Title: LOC100796561 (Glycine cleavage system H protein) in Glycine max [A0A0R0E5J0]

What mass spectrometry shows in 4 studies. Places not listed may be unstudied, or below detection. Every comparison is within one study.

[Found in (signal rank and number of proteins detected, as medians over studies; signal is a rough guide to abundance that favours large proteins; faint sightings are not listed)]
seed | #1200 of 3500 (1 study)
root | #1700 of 5500 (1 study)
alternative protein food | #2300 of 4300 (1 study)
radicle | #2100 of 3100 (1 study)